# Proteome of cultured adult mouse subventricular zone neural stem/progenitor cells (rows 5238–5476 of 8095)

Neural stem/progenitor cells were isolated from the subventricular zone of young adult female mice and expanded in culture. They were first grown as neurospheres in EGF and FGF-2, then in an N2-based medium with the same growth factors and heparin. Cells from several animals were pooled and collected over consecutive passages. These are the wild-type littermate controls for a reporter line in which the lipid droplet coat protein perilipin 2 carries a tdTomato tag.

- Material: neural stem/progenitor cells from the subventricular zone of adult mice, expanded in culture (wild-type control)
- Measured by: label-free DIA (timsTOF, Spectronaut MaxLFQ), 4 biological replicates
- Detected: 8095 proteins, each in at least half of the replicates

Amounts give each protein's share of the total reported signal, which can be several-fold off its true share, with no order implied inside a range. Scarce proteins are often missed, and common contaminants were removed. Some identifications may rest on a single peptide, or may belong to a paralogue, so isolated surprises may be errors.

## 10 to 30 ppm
{"Symbol": "Banp", "Protein": "Protein BANP"}
{"Symbol": "Bbs7", "Protein": "BBSome complex member BBS7"}
{"Symbol": "Casc3", "Protein": "Protein CASC3"}
{"Symbol": "Cenpc", "Protein": "Centromere protein C"}
{"Symbol": "Dhx34", "Protein": "Probable ATP-dependent RNA helicase DHX34"}
{"Symbol": "Dnase2", "Protein": "Deoxyribonuclease-2-alpha"}
{"Symbol": "Gsdme", "Protein": "Gasdermin-E"}
{"Symbol": "Gstcd", "Protein": "Glutathione S-transferase C-terminal domain-containing protein"}
{"Symbol": "Gtpbp10", "Protein": "GTP-binding protein 10"}
{"Symbol": "Gtpbp8", "Protein": "GTP-binding protein 8"}
{"Symbol": "Kirrel1", "Protein": "Kin of IRRE-like protein 1"}
{"Symbol": "Mettl22", "Protein": "Methyltransferase-like protein 22"}
{"Symbol": "Mgat1", "Protein": "Alpha-1,3-mannosyl-glycoprotein 2-beta-N-acetylglucosaminyltransferase"}
{"Symbol": "Mical1", "Protein": "[F-actin]-monooxygenase MICAL1"}
{"Symbol": "Mtmr11", "Protein": "Myotubularin-related protein 11"}
{"Symbol": "Ncs1", "Protein": "Neuronal calcium sensor 1"}
{"Symbol": "Prkaa2", "Protein": "5'-AMP-activated protein kinase catalytic subunit alpha-2"}
{"Symbol": "Ramac", "Protein": "RNA guanine-N7 methyltransferase activating subunit"}
{"Symbol": "Ranbp6", "Protein": "Ran-binding protein 6"}
{"Symbol": "Rassf3", "Protein": "Ras association domain-containing protein 3"}
{"Symbol": "Rdh13", "Protein": "Retinol dehydrogenase 13"}
{"Symbol": "Sigmar1", "Protein": "Sigma non-opioid intracellular receptor 1"}
{"Symbol": "Slc39a11", "Protein": "Zinc transporter ZIP11"}
{"Symbol": "Sorcs2", "Protein": "VPS10 domain-containing receptor SorCS2"}
{"Symbol": "Sox2", "Protein": "Transcription factor SOX-2"}
{"Symbol": "Sppl2b", "Protein": "Signal peptide peptidase-like 2B"}
{"Symbol": "Ssna1", "Protein": "Microtubule nucleation factor SSNA1"}
{"Symbol": "Taf5l", "Protein": "TAF5-like RNA polymerase II p300/CBP-associated factor-associated factor 65 kDa subunit 5L"}
{"Symbol": "Tmem259", "Protein": "Membralin"}
{"Symbol": "Zranb3", "Protein": "DNA annealing helicase and endonuclease ZRANB3"}

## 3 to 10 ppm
{"Gene name": "Aatk", "Name": "Serine/threonine-protein kinase LMTK1"}
{"Gene name": "Abl2", "Name": "Tyrosine-protein kinase ABL2"}
{"Gene name": "Acot8", "Name": "Acyl-coenzyme A thioesterase 8"}
{"Gene name": "Actr5", "Name": "Actin-related protein 5"}
{"Gene name": "Adam15", "Name": "Disintegrin and metalloproteinase domain-containing protein 15"}
{"Gene name": "Add2", "Name": "Beta-adducin"}
{"Gene name": "Aldh1a3", "Name": "Retinaldehyde dehydrogenase 3"}
{"Gene name": "Alkbh7", "Name": "Alpha-ketoglutarate-dependent dioxygenase alkB homolog 7, mitochondrial"}
{"Gene name": "Alms1", "Name": "Centrosome-associated protein ALMS1"}
{"Gene name": "Amot", "Name": "Angiomotin"}
{"Gene name": "Amz2", "Name": "Archaemetzincin-2"}
{"Gene name": "Ankrd11", "Name": "Ankyrin repeat domain-containing protein 11"}
{"Gene name": "Apba2", "Name": "Amyloid-beta A4 precursor protein-binding family A member 2"}
{"Gene name": "Arfgap3", "Name": "ADP-ribosylation factor GTPase-activating protein 3"}
{"Gene name": "Arl10", "Name": "ADP-ribosylation factor-like protein 10"}
{"Gene name": "Asb3", "Name": "Ankyrin repeat and SOCS box protein 3"}
{"Gene name": "Atp11c", "Name": "Phospholipid-transporting ATPase 11C"}
{"Gene name": "Atp9b", "Name": "Probable phospholipid-transporting ATPase IIB"}
{"Gene name": "Avl9", "Name": "Late secretory pathway protein AVL9 homolog"}
{"Gene name": "Bloc1s5", "Name": "Biogenesis of lysosome-related organelles complex 1 subunit 5"}
{"Gene name": "Bltp3b", "Name": "Bridge-like lipid transfer protein family member 3B"}
{"Gene name": "Bmp2k", "Name": "BMP-2-inducible protein kinase"}
{"Gene name": "Brwd1", "Name": "Bromodomain and WD repeat-containing protein 1"}
{"Gene name": "Bud13", "Name": "BUD13 homolog"}
{"Gene name": "Casp2", "Name": "Caspase-2"}
{"Gene name": "Ccdc167", "Name": "Coiled-coil domain-containing protein 167"}
{"Gene name": "Ccdc71", "Name": "Coiled-coil domain-containing protein 71"}
{"Gene name": "Cdc42ep4", "Name": "Cdc42 effector protein 4"}
{"Gene name": "Cdk19", "Name": "Cyclin-dependent kinase 19"}
{"Gene name": "Cdkn2b", "Name": "Cyclin-dependent kinase 4 inhibitor B"}
{"Gene name": "Cep250", "Name": "Centrosome-associated protein CEP250"}
{"Gene name": "Chd6", "Name": "Chromodomain-helicase-DNA-binding protein 6"}
{"Gene name": "Clcn5", "Name": "H(+)/Cl(-) exchange transporter 5"}
{"Gene name": "Cmip", "Name": "C-Maf-inducing protein"}
{"Gene name": "Cmtm6", "Name": "CKLF-like MARVEL transmembrane domain-containing protein 6"}
{"Gene name": "Cox7c", "Name": "Cytochrome c oxidase subunit 7C, mitochondrial"}
{"Gene name": "Cptp", "Name": "Ceramide-1-phosphate transfer protein"}
{"Gene name": "Crtc3", "Name": "CREB-regulated transcription coactivator 3"}
{"Gene name": "Ctsf", "Name": "Cathepsin F"}
{"Gene name": "Cx3cl1", "Name": "Fractalkine"}
{"Gene name": "Dgke", "Name": "Diacylglycerol kinase epsilon"}
{"Gene name": "Dgki", "Name": "Diacylglycerol kinase iota"}
{"Gene name": "Dguok", "Name": "Deoxyguanosine kinase, mitochondrial"}
{"Gene name": "Dhrsx", "Name": "Polyprenol dehydrogenase"}
{"Gene name": "Dhx57", "Name": "Putative ATP-dependent RNA helicase DHX57"}
{"Gene name": "Dmxl2", "Name": "DmX-like protein 2"}
{"Gene name": "Dnajc16", "Name": "DnaJ homolog subfamily C member 16"}
{"Gene name": "Dph5", "Name": "Diphthine methyl ester synthase"}
{"Gene name": "Dtnbp1", "Name": "Dysbindin"}
{"Gene name": "Dusp11", "Name": "RNA/RNP complex-1-interacting phosphatase"}
{"Gene name": "Dusp23", "Name": "Dual specificity protein phosphatase 23"}
{"Gene name": "Ercc1", "Name": "DNA excision repair protein ERCC-1"}
{"Gene name": "Ercc3", "Name": "General transcription and DNA repair factor IIH helicase/translocase subunit XPB"}
{"Gene name": "Ess2", "Name": "Splicing factor ESS-2 homolog"}
{"Gene name": "Fadd", "Name": "FAS-associated death domain protein"}
{"Gene name": "Fars2", "Name": "Phenylalanine--tRNA ligase, mitochondrial"}
{"Gene name": "Fbxl20", "Name": "F-box/LRR-repeat protein 20"}
{"Gene name": "Fbxo2", "Name": "F-box only protein 2"}
{"Gene name": "Fbxo28", "Name": "F-box only protein 28"}
{"Gene name": "Fkbp7", "Name": "Peptidyl-prolyl cis-trans isomerase FKBP7"}
{"Gene name": "Foxo3", "Name": "Forkhead box protein O3"}
{"Gene name": "Gab2", "Name": "GRB2-associated-binding protein 2"}
{"Gene name": "Gabarap", "Name": "Gamma-aminobutyric acid receptor-associated protein"}
{"Gene name": "Gabpb1", "Name": "GA-binding protein subunit beta-1"}
{"Gene name": "Gabrg1", "Name": "Gamma-aminobutyric acid receptor subunit gamma-1"}
{"Gene name": "Galnt16", "Name": "Polypeptide N-acetylgalactosaminyltransferase 16"}
{"Gene name": "Gga2", "Name": "ADP-ribosylation factor-binding protein GGA2"}
{"Gene name": "Ggnbp2", "Name": "Gametogenetin-binding protein 2"}
{"Gene name": "Ggt7", "Name": "Glutathione hydrolase 7"}
{"Gene name": "Gng2", "Name": "Guanine nucleotide-binding protein G(I)/G(S)/G(O) subunit gamma-2"}
{"Gene name": "Gnptg", "Name": "N-acetylglucosamine-1-phosphotransferase subunit gamma"}
{"Gene name": "Gorasp1", "Name": "Golgi reassembly-stacking protein 1"}
{"Gene name": "Gpatch4", "Name": "G patch domain-containing protein 4"}
{"Gene name": "Gria2", "Name": "Glutamate receptor 2"}
{"Gene name": "Grpel2", "Name": "GrpE protein homolog 2, mitochondrial"}
{"Gene name": "Gtf2h4", "Name": "General transcription factor IIH subunit 4"}
{"Gene name": "Gulp1", "Name": "PTB domain-containing engulfment adapter protein 1"}
{"Gene name": "Hltf", "Name": "Helicase-like transcription factor"}
{"Gene name": "Hook2", "Name": "Protein Hook homolog 2"}
{"Gene name": "Irak1", "Name": "Interleukin-1 receptor-associated kinase 1"}
{"Gene name": "Isca1", "Name": "Iron-sulfur cluster assembly 1 homolog, mitochondrial"}
{"Gene name": "Kctd1", "Name": "BTB/POZ domain-containing protein KCTD1"}
{"Gene name": "Kdm5a", "Name": "Lysine-specific demethylase 5A"}
{"Gene name": "Kdm5b", "Name": "Lysine-specific demethylase 5B"}
{"Gene name": "Kif18a", "Name": "Kinesin-like protein KIF18A"}
{"Gene name": "Kmt2b", "Name": "Histone-lysine N-methyltransferase 2B"}
{"Gene name": "Kri1", "Name": "Protein KRI1 homolog"}
{"Gene name": "L3mbtl3", "Name": "Lethal(3)malignant brain tumor-like protein 3"}
{"Gene name": "Lancl3", "Name": "LanC-like protein 3"}
{"Gene name": "Lix1l", "Name": "LIX1-like protein"}
{"Gene name": "Lrch4", "Name": "Leucine-rich repeat and calponin homology domain-containing protein 4"}
{"Gene name": "Lrp2", "Name": "Low-density lipoprotein receptor-related protein 2"}
{"Gene name": "Lrrc20", "Name": "Leucine-rich repeat-containing protein 20"}
{"Gene name": "Lrrc49", "Name": "Leucine-rich repeat-containing protein 49"}
{"Gene name": "Lyplal1", "Name": "Lysophospholipase-like protein 1"}
{"Gene name": "Mad2l2", "Name": "Mitotic spindle assembly checkpoint protein MAD2B"}
{"Gene name": "Magi2", "Name": "Membrane-associated guanylate kinase, WW and PDZ domain-containing protein 2"}
{"Gene name": "Maneal", "Name": "Glycoprotein endo-alpha-1,2-mannosidase-like protein"}
{"Gene name": "Map2k5", "Name": "Dual specificity mitogen-activated protein kinase kinase 5"}
{"Gene name": "Map3k7", "Name": "Mitogen-activated protein kinase kinase kinase 7"}
{"Gene name": "Mapk12", "Name": "Mitogen-activated protein kinase 12"}
{"Gene name": "Mb21d2", "Name": "Nucleotidyltransferase MB21D2"}
{"Gene name": "Mcrs1", "Name": "Microspherule protein 1"}
{"Gene name": "Med29", "Name": "Mediator of RNA polymerase II transcription subunit 29"}
{"Gene name": "Med8", "Name": "Mediator of RNA polymerase II transcription subunit 8"}
{"Gene name": "Megf8", "Name": "Multiple epidermal growth factor-like domains protein 8"}
{"Gene name": "Metrn", "Name": "Meteorin"}
{"Gene name": "Mgme1", "Name": "Mitochondrial genome maintenance exonuclease 1"}
{"Gene name": "Mindy1", "Name": "Ubiquitin carboxyl-terminal hydrolase MINDY-1"}
{"Gene name": "Mphosph6", "Name": "M-phase phosphoprotein 6"}
{"Gene name": "Mrc2", "Name": "C-type mannose receptor 2"}
{"Gene name": "Mrpl35", "Name": "Large ribosomal subunit protein bL35m"}
{"Gene name": "Mrpl55", "Name": "Large ribosomal subunit protein mL55"}
{"Gene name": "Mrpl57", "Name": "Large ribosomal subunit protein mL63"}
{"Gene name": "Mtss1", "Name": "Protein MTSS 1"}
{"Gene name": "Mul1", "Name": "Mitochondrial ubiquitin ligase activator of NFKB 1"}
{"Gene name": "Myo16", "Name": "Unconventional myosin-XVI"}
{"Gene name": "Myo9a", "Name": "Unconventional myosin-IXa"}
{"Gene name": "Mzt2", "Name": "Mitotic-spindle organizing protein 2"}
{"Gene name": "Nabp2", "Name": "SOSS complex subunit B1"}
{"Gene name": "Ndufa3", "Name": "NADH dehydrogenase [ubiquinone] 1 alpha subcomplex subunit 3"}
{"Gene name": "Ngrn", "Name": "Neugrin"}
{"Gene name": "Nme4", "Name": "Nucleoside diphosphate kinase, mitochondrial"}
{"Gene name": "Nqo1", "Name": "NAD(P)H dehydrogenase [quinone] 1"}
{"Gene name": "Nrp1", "Name": "Neuropilin-1"}
{"Gene name": "Nrxn2", "Name": "Neurexin-2"}
{"Gene name": "Oard1", "Name": "ADP-ribose glycohydrolase OARD1"}
{"Gene name": "Otud5", "Name": "OTU domain-containing protein 5"}
{"Gene name": "Paat", "Name": "ATPase PAAT"}
{"Gene name": "Pank2", "Name": "Pantothenate kinase 2, mitochondrial"}
{"Gene name": "Pde10a", "Name": "cAMP and cAMP-inhibited cGMP 3',5'-cyclic phosphodiesterase 10A"}
{"Gene name": "Pdss1", "Name": "All trans-polyprenyl-diphosphate synthase PDSS1"}
{"Gene name": "Pex7", "Name": "Peroxisomal targeting signal 2 receptor"}
{"Gene name": "Phc3", "Name": "Polyhomeotic-like protein 3"}
{"Gene name": "Pias1", "Name": "E3 SUMO-protein ligase PIAS1"}
{"Gene name": "Pias4", "Name": "E3 SUMO-protein ligase PIAS4"}
{"Gene name": "Pigu", "Name": "GPI-anchor transamidase component PIGU"}
{"Gene name": "Plekha7", "Name": "Pleckstrin homology domain-containing family A member 7"}
{"Gene name": "Pomgnt1", "Name": "Protein O-linked-mannose beta-1,2-N-acetylglucosaminyltransferase 1"}
{"Gene name": "Ppfia3", "Name": "Liprin-alpha-3"}
{"Gene name": "Pptc7", "Name": "Protein phosphatase PTC7 homolog"}
{"Gene name": "Prkd2", "Name": "Serine/threonine-protein kinase D2"}
{"Gene name": "Prkrip1", "Name": "PRKR-interacting protein 1"}
{"Gene name": "Prmt6", "Name": "Protein arginine N-methyltransferase 6"}
{"Gene name": "Prpf18", "Name": "Pre-mRNA-splicing factor 18"}
{"Gene name": "Ptdss2", "Name": "Phosphatidylserine synthase 2"}
{"Gene name": "Ptpn21", "Name": "Tyrosine-protein phosphatase non-receptor type 21"}
{"Gene name": "Pusl1", "Name": "tRNA pseudouridine synthase-like 1"}
{"Gene name": "Q9CQ90", "Name": "Uncharacterized protein C9orf85 homolog"}
{"Gene name": "Q9CWU4", "Name": "UPF0690 protein C1orf52 homolog"}
{"Gene name": "Rab6b", "Name": "Ras-related protein Rab-6B"}
{"Gene name": "Rbm33", "Name": "RNA-binding protein 33"}
{"Gene name": "Rbm34", "Name": "RNA-binding protein 34"}
{"Gene name": "Rc3h2", "Name": "Roquin-2"}
{"Gene name": "Rcan1", "Name": "Calcipressin-1"}
{"Gene name": "Reep3", "Name": "Receptor expression-enhancing protein 3"}
{"Gene name": "Rps6kb2", "Name": "Ribosomal protein S6 kinase beta-2"}
{"Gene name": "Rpusd4", "Name": "Pseudouridylate synthase RPUSD4, mitochondrial"}
{"Gene name": "S100a16", "Name": "Protein S100-A16"}
{"Gene name": "Sap30", "Name": "Histone deacetylase complex subunit SAP30"}
{"Gene name": "Scamp2", "Name": "Secretory carrier-associated membrane protein 2"}
{"Gene name": "Sgf29", "Name": "SAGA-associated factor 29"}
{"Gene name": "Sgo2a", "Name": "Shugoshin 2A"}
{"Gene name": "Sh3kbp1", "Name": "SH3 domain-containing kinase-binding protein 1"}
{"Gene name": "Sirt5", "Name": "NAD-dependent protein deacylase sirtuin-5, mitochondrial"}
{"Gene name": "Slc1a5", "Name": "Neutral amino acid transporter B(0)"}
{"Gene name": "Slc25a32", "Name": "Solute carrier family 25 member 32"}
{"Gene name": "Slc35b1", "Name": "Solute carrier family 35 member B1"}
{"Gene name": "Slc35e1", "Name": "Solute carrier family 35 member E1"}
{"Gene name": "Slc39a6", "Name": "Zinc transporter ZIP6"}
{"Gene name": "Slc44a2", "Name": "Choline transporter-like protein 2"}
{"Gene name": "Slu7", "Name": "Pre-mRNA-splicing factor SLU7"}
{"Gene name": "Srfbp1", "Name": "Serum response factor-binding protein 1"}
{"Gene name": "Stk38l", "Name": "Serine/threonine-protein kinase 38-like"}
{"Gene name": "Stx2", "Name": "Syntaxin-2"}
{"Gene name": "Supt7l", "Name": "STAGA complex 65 subunit gamma"}
{"Gene name": "Suv39h1", "Name": "Histone-lysine N-methyltransferase SUV39H1"}
{"Gene name": "Syde1", "Name": "Rho GTPase-activating protein SYDE1"}
{"Gene name": "Taf12", "Name": "Transcription initiation factor TFIID subunit 12"}
{"Gene name": "Tbc1d8b", "Name": "TBC1 domain family member 8B"}
{"Gene name": "Tesc", "Name": "Calcineurin B homologous protein 3"}
{"Gene name": "Tmcc3", "Name": "Transmembrane and coiled-coil domain protein 3"}
{"Gene name": "Tmem120a", "Name": "Transmembrane protein 120A"}
{"Gene name": "Tmem177", "Name": "Transmembrane protein 177"}
{"Gene name": "Tnfrsf21", "Name": "Tumor necrosis factor receptor superfamily member 21"}
{"Gene name": "Tom1l1", "Name": "TOM1-like protein 1"}
{"Gene name": "Tomm40l", "Name": "Mitochondrial import receptor subunit TOM40B"}
{"Gene name": "Tp53", "Name": "Cellular tumor antigen p53"}
{"Gene name": "Tprg1l", "Name": "Tumor protein p63-regulated gene 1-like protein"}
{"Gene name": "Trappc6b", "Name": "Trafficking protein particle complex subunit 6B"}
{"Gene name": "Trim35", "Name": "E3 ubiquitin-protein ligase TRIM35"}
{"Gene name": "Trir", "Name": "Telomerase RNA component interacting RNase"}
{"Gene name": "Tsc1", "Name": "Hamartin"}
{"Gene name": "Tstd2", "Name": "Thiosulfate sulfurtransferase/rhodanese-like domain-containing protein 2"}
{"Gene name": "Urgcp", "Name": "Up-regulator of cell proliferation"}
{"Gene name": "Usp22", "Name": "Ubiquitin carboxyl-terminal hydrolase 22"}
{"Gene name": "Usp36", "Name": "Ubiquitin carboxyl-terminal hydrolase 36"}
{"Gene name": "Uxt", "Name": "Protein UXT"}
{"Gene name": "Vhl", "Name": "von Hippel-Lindau disease tumor suppressor"}
{"Gene name": "Vps37c", "Name": "Vacuolar protein sorting-associated protein 37C"}
{"Gene name": "Wwp2", "Name": "NEDD4-like E3 ubiquitin-protein ligase WWP2"}
{"Gene name": "Yipf3", "Name": "Protein YIPF3"}
{"Gene name": "Zdhhc21", "Name": "Palmitoyltransferase ZDHHC21"}
{"Gene name": "Zfp36l2", "Name": "mRNA decay activator protein ZFP36L2"}
{"Gene name": "Znf22", "Name": "Zinc finger protein 22"}
{"Gene name": "Znf516", "Name": "Zinc finger protein 516"}
{"Gene name": "Znf592", "Name": "Zinc finger protein 592"}
{"Gene name": "Znf768", "Name": "Zinc finger protein 768"}
{"Gene name": "Znf787", "Name": "Zinc finger protein 787"}